Spint1 (Kunitz-type protease inhibitor 1) in Mus musculus

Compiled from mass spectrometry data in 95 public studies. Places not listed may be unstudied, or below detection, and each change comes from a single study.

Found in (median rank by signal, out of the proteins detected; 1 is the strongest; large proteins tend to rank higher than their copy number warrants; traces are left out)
* urine — #600 of 2000 (1 study)
* colon epithelium (Mus musculus with Citrobacter rodentium) — #1200 of 6300 (1 study)
* jejunum — #1400 of 5400 (3 studies, 1200 to 2300)
* MIN6 cells — #1800 of 8300 (1 study)
* blood plasma — #780 of 1400 (3 studies, 640 to 1000)
* bronchoalveolar lavage fluid — #950 of 1900 (2 studies, 640 to 1300)
* intestinal crypts — #1400 of 3800 (2 studies, 660 to 2200)
* saliva — #1200 of 2700 (1 study)
* intestine — #1800 of 6000 (4 studies, 840 to 2300)
* colon epithelial cells — #1800 of 4700 (5 studies, 1500 to 3200)
* pancreas — #2400 of 7400 (2 studies, 1800 to 2900)
* ileum — #2100 of 6100 (1 study)
* small intestine — #2200 of 6000 (2 studies, 1800 to 2600)
* intestinal epithelial cells — #2500 of 7300 (1 study)
* cerebrospinal fluid — #1500 of 2400 (2 studies, 1200 to 1700)
* small intestine epithelium — #2000 of 4200 (2 studies, 1900 to 2200)
* cecum — #2100 of 4200 (1 study)
* spinal cord macrophages — #3100 of 8400 (1 study)
* pluripotent stem cells — #2800 of 7000 (1 study)
* proximal colon — #2600 of 5900 (1 study)
* distal colon — #2700 of 6000 (1 study)
* pancreatic islets — #3200 of 8500 (2 studies, 2600 to 3800)
* MutuDC cells — #2900 of 6400 (1 study)
* small cell lung cancer cells — #2800 of 5700 (1 study)
* large intestine — #3300 of 7300 (1 study)
* mIMCD-3 cells — #2800 of 5100 (2 studies, 2200 to 3300)
* embryonic stem cells — #3000 of 5700 (9 studies, middle half 2500 to 3600)
* blastocyst — #2700 of 4400 (3 studies, 2400 to 3100)
* pancreatic cancer organoids — #3000 of 5100 (1 study)
* colon — #3700 of 8200 (4 studies, 2700 to 5100)
* full-grown oocytes — #2700 of 4200 (1 study)
* intestinal organoids — #2900 of 4600 (3 studies, 1400 to 4200)
* gastric epithelial cells — #2900 of 4400 (1 study)
* paw skin — #3700 of 6900 (2 studies, 3500 to 3800)
* kidney medullary cells — #2900 of 4200 (1 study)
* CGR8 cells — #3400 of 6000 (1 study)
* colon (Mus musculus with Citrobacter rodentium) — #3100 of 4700 (1 study)
* LM3 cells — #3500 of 5800 (1 study)
* kidney — #3800 of 6700 (9 studies, middle half 2300 to 4300)
* microglia — #4000 of 7400 (1 study)
* cultured microglia — #4100 of 7000 (1 study)
* stomach — #4700 of 7700 (3 studies, 3900 to 4900)
* lung — #4800 of 7700 (2 studies, 4000 to 5600)
* testis — #6100 of 9600 (2 studies, 5200 to 7000)

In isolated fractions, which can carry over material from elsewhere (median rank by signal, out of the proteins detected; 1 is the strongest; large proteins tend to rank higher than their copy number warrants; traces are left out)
* embryonic stem cells, cell surface — #220 of 1000 (1 study)

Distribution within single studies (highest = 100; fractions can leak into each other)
* blastocyst 100, morula 32, MII oocytes 24, 8-cell embryo 19, down to late 1-cell embryo 15
* small intestine 100, large intestine 76, stomach 40, kidney 36
* fractions of 4T1 cells: motile vesicles 100, 2800 g pellet 76, large extracellular vesicles 29, small extracellular vesicles 24, down to blebbisomes 17

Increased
* mouse oocytes and preimplantation embryos | 8-cell embryo vs 4-cell embryo | quantified only in 8-cell (n=3)
* blastocysts from C57BL/6J female x PWK/PhJ male mice, cultured in vitro from 8-cell embryos vs full-grown oocytes of C57BL/6J female mice | blastocyst vs full-grown oocyte | 2.1x (n=2)
* mouse E14 embryonic stem cells | mTOR inhibitor (48 h) vs untreated | 1.7x (n=3)
* mini-gut organoids grown from mouse Lgr5+ intestinal stem cells in Matrigel | differentiated enterocyte-like state (Wnt inhibition with IWP-2) vs crypt-like state (Wnt stimulation with CHIR99021) | 1.8x (n=3)
* mini-gut organoids grown in Matrigel from mouse Lgr5+ intestinal stem cells | differentiated (Wnt inhibition, IWP-2) vs crypt-like (Wnt stimulation, CHIR99021) | 1.9x (n=3)
* cultured mouse keratinocytes co-cultured with dermal fibroblasts | Foxn1 overexpression vs GFP control, both in normoxia | 1.6x
* cultured mouse keratinocytes co-cultured with dermal fibroblasts | Foxn1 overexpression vs GFP control, both in hypoxia | 1.7x
* cytoplasmic fraction of livers from 3-month-old C57BL/6 mice | hepatocyte-specific Atg7 knockout vs control | 3.9x
* lung tissue of mice | bleomycin-induced fibrosis at day 28 vs healthy day 0 | 1.7x (n=4)
* cultured primary mouse mast cells | IgE and IL-4 vs untreated | 1.7x (n=4)
* cultured primary mouse mast cells | IgE and IL-33 vs untreated | 1.9x (n=4)
* cultured primary mouse mast cells | IL-4 and IL-33 vs untreated | 3.2x (n=4)
* cultured primary mouse mast cells | IgE, IL-4 and IL-33 vs untreated | 2.1x (n=4)
* mouse embryonic fibroblast (MEF) cells | osmotic stress (sucrose 450 mosm/L, 24 h) vs control medium, both Bpgm knockdown | 11x (n=5)
* MutuDC dendritic cell line from mouse | bafilomycin A1 vs mock | 2.9x (n=3)
* sorted male germ cells from mouse testis | zygotene vs leptotene spermatocytes | 5.4x (n=3)
* sorted male germ cells from mouse testis | early pachytene vs zygotene spermatocytes | 2.5x (n=3)

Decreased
* mouse embryonic fibroblasts and early iPSC colonies during reprogramming with Yamanaka factors | CYLD-deficient vs wild-type, day 4 of reprogramming | quantified only in WT day 4 (n=3)
* mouse embryonic stem cell-derived gastruloids | 120 h vs 0 h | 1.6x (n=3)
* conditioned medium of cultured pancreatic cancer cells derived from KPCP mouse tumors | BB94 vs DMSO | quantified only in DMSO (n=3)
* sciatic nerve of 4-week-old male mice | spared nerve injury vs sham surgery, 14 days after | 1.5x (n=6)
* back skin of adult mice | imiquimod with vehicle gel vs vehicle gel only | 1.6x (n=6)
* in vitro cultured undifferentiated spermatogonia from mouse testis | retinoic acid (36 h) vs untreated | 1.6x (n=3)

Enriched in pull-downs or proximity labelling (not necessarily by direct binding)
* biotin-phenol proximity-labeled streptavidin pull-downs from AAV-infected primary mouse cortical neurons | APEX2-CDK3 proximity labeling vs control AAV | quantified only in APEX2-CDK3 (n=3)
* lysosome immunoprecipitates from liver of adult mice | LysoTag (L+) lysosome IP vs control (L-) IP | 56x (n=3)
* anti-HA lysosome immunoprecipitates from mouse Neuro-2a neuroblastoma cells | TMEM192-3xHA anti-HA LysoIP vs untagged background, cells without human APOE | 8.9x (n=3)

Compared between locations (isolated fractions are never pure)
* extracellular vesicles from mouse 4T1 breast cancer cells | MoVes vs small EVs | 4.6x higher (n=3)
* extracellular vesicles from mouse 4T1 breast cancer cells | MoVes vs large EVs | 3x higher (n=3)
* Mus musculus | villi vs crypts, both pair-fed | 2x higher (n=7)